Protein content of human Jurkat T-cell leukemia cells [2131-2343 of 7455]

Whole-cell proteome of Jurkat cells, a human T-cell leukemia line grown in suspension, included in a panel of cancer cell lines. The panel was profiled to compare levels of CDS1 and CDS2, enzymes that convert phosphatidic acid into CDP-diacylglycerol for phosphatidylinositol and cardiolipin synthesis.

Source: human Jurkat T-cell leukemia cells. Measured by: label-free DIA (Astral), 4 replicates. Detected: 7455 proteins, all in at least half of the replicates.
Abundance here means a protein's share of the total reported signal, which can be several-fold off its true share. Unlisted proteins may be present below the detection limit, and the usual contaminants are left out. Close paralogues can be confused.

2131. ELAC2; 58 ppm
2132. SEC31A; 58 ppm
2133. ASF1B; 58 ppm
2134. RFC4; 58 ppm
2135. MRPS2; 58 ppm
2136. ZW10; 58 ppm
2137. PPP1R8; 58 ppm
2138. CD82; 58 ppm
2139. TNFAIP8; 58 ppm
2140. NDUFV3; 57 ppm
2141. NELFCD; 57 ppm
2142. HSD17B11; 57 ppm
2143. FLYWCH2; 57 ppm
2144. SDAD1; 57 ppm
2145. MPDU1; 57 ppm
2146. OXA1L; 57 ppm
2147. GIT1; 57 ppm
2148. MRPL46; 57 ppm
2149. WDR46; 57 ppm
2150. POR; 57 ppm
2151. CD3G; 57 ppm
2152. PPT1; 57 ppm
2153. SRI; 57 ppm
2154. THOC7; 57 ppm
2155. NDUFAF2; 57 ppm
2156. IRF2BP1; 57 ppm
2157. WDR18; 57 ppm
2158. GINS4; 57 ppm
2159. THAP12; 57 ppm
2160. SEC16A; 57 ppm
2161. PEX3; 57 ppm
2162. FAF2; 57 ppm
2163. PTPN23; 57 ppm
2164. MAPK14; 57 ppm
2165. EIF2B3; 57 ppm
2166. CXCR4; 57 ppm
2167. STOM; 57 ppm
2168. PARD3; 56 ppm
2169. FIP1L1; 56 ppm
2170. NXF1; 56 ppm
2171. P3H1; 56 ppm
2172. ATP6V1H; 56 ppm
2173. COASY; 56 ppm
2174. CWC22; 56 ppm
2175. SH3GLB1; 56 ppm
2176. PELO; 56 ppm
2177. BCAT2; 56 ppm
2178. RGS10; 56 ppm
2179. VWA8; 56 ppm
2180. RNF40; 56 ppm
2181. MRPL14; 56 ppm
2182. DDX41; 56 ppm
2183. SPTLC1; 56 ppm
2184. XRCC1; 56 ppm
2185. ROCK2; 56 ppm
2186. PHPT1; 56 ppm
2187. RCN2; 56 ppm
2188. AP3D1; 56 ppm
2189. CHAMP1; 55 ppm
2190. THOC5; 55 ppm
2191. RIDA; 55 ppm
2192. GPKOW; 55 ppm
2193. UBASH3B; 55 ppm
2194. CWC27; 55 ppm
2195. L2HGDH; 55 ppm
2196. USP9X; 55 ppm
2197. ILVBL; 55 ppm
2198. PGP; 55 ppm
2199. NDUFB5; 55 ppm
2200. EXOSC1; 55 ppm
2201. WDHD1; 55 ppm
2202. MARCKSL1; 55 ppm
2203. MRPL24; 55 ppm
2204. AK4; 55 ppm
2205. RRP7A; 55 ppm
2206. TBC1D5; 55 ppm
2207. SYMPK; 55 ppm
2208. RPE/RPEL1; 55 ppm
2209. POLD2; 55 ppm
2210. VKORC1; 55 ppm
2211. SRPRA; 55 ppm
2212. ALG1; 55 ppm
2213. CDC40; 55 ppm
2214. CYB5B; 54 ppm
2215. COLGALT1; 54 ppm
2216. SEPHS1; 54 ppm
2217. MPC2; 54 ppm
2218. EIPR1; 54 ppm
2219. PREB; 54 ppm
2220. DALRD3; 54 ppm, detected in 3 of 4
2221. DBR1; 54 ppm
2222. ATP6V1E1; 54 ppm
2223. NUP43; 54 ppm
2224. ARHGAP45; 54 ppm
2225. CSTF2; 54 ppm
2226. PPIG; 54 ppm
2227. FADD; 54 ppm
2228. YIPF4; 54 ppm
2229. VPS26A; 54 ppm
2230. NUP160; 54 ppm
2231. RAD21; 54 ppm
2232. SEH1L; 54 ppm
2233. GYS1; 53 ppm
2234. CDC123; 53 ppm
2235. GSK3A; 53 ppm
2236. AGK; 53 ppm
2237. KAT7; 53 ppm
2238. EIF2B4; 53 ppm
2239. SCD5; 53 ppm
2240. PRPSAP2; 53 ppm
2241. UNG; 53 ppm
2242. MRPL17; 53 ppm
2243. MAPRE2; 53 ppm
2244. RNPEP; 53 ppm
2245. VMA12; 53 ppm
2246. MAPKAPK5; 53 ppm
2247. CISD2; 53 ppm
2248. CEP131; 53 ppm
2249. GTF2A2; 53 ppm
2250. NDUFC2; 53 ppm
2251. LAS1L; 53 ppm
2252. ADAM10; 53 ppm
2253. TERF2; 53 ppm
2254. STAU1; 53 ppm
2255. DHPS; 53 ppm
2256. SNAP23; 52 ppm
2257. WDR36; 52 ppm
2258. RBMX2; 52 ppm
2259. ZC3H7A; 52 ppm
2260. ENDOD1; 52 ppm
2261. ODF2; 52 ppm
2262. MRPL44; 52 ppm
2263. YME1L1; 52 ppm
2264. LARP4B; 52 ppm
2265. FDX1; 52 ppm
2266. MRPS16; 52 ppm
2267. RBM34; 52 ppm
2268. GNL1; 52 ppm
2269. RUFY1; 52 ppm
2270. SLC25A12; 52 ppm
2271. MMUT; 52 ppm
2272. MKRN2; 52 ppm
2273. NDUFB6; 52 ppm
2274. ASCC1; 52 ppm
2275. CPVL; 52 ppm
2276. CIP2A; 52 ppm
2277. MRPL49; 52 ppm
2278. GALNT7; 52 ppm
2279. DYNLL1; 51 ppm
2280. ARHGEF7; 51 ppm
2281. ARMT1; 51 ppm
2282. LAMTOR3; 51 ppm
2283. NBAS; 51 ppm
2284. OTULIN; 51 ppm
2285. FBXO28; 51 ppm
2286. MRPS11; 51 ppm
2287. USP24; 51 ppm
2288. DYNLRB2/DYNLRB1; 51 ppm
2289. LUC7L3; 51 ppm
2290. RPF1; 51 ppm
2291. CASP6; 51 ppm
2292. GIT2; 51 ppm
2293. VCL; 51 ppm
2294. CTCF; 51 ppm
2295. RFT1; 51 ppm
2296. AARSD1; 51 ppm
2297. WASF2; 51 ppm
2298. NDUFV1; 51 ppm
2299. ANAPC7; 50 ppm
2300. SLC4A7; 50 ppm
2301. NUP54; 50 ppm
2302. DHRS7; 50 ppm
2303. MAPKAPK3; 50 ppm
2304. COX16; 50 ppm
2305. PIN4; 50 ppm
2306. POLD3; 50 ppm
2307. NMD3; 50 ppm
2308. MTOR; 50 ppm
2309. TIA1; 50 ppm
2310. COA7; 50 ppm
2311. NUP62; 50 ppm
2312. PTRH2; 50 ppm
2313. CD5; 50 ppm
2314. DCP1A; 50 ppm
2315. CDIPT; 50 ppm
2316. DCK; 50 ppm
2317. IGBP1; 50 ppm
2318. UROD; 50 ppm
2319. FAR1; 49 ppm
2320. SLC25A4; 49 ppm
2321. DCAF11; 49 ppm
2322. TAP2; 49 ppm
2323. GTPBP1; 49 ppm
2324. APPL1; 49 ppm
2325. ADD1; 49 ppm
2326. NUP85; 49 ppm
2327. NLN; 49 ppm
2328. QTRT1; 49 ppm
2329. PLGRKT; 49 ppm
2330. MRPS14; 49 ppm
2331. TIGAR; 49 ppm
2332. PIGT; 49 ppm
2333. GUK1; 49 ppm
2334. BRD4; 49 ppm
2335. OPA1; 49 ppm
2336. TRNT1; 49 ppm
2337. RBM27; 49 ppm
2338. PATL1; 49 ppm
2339. DBI; 49 ppm
2340. HGH1; 49 ppm
2341. CD53; 49 ppm
2342. GNPNAT1; 49 ppm
2343. LYSMD2; 49 ppm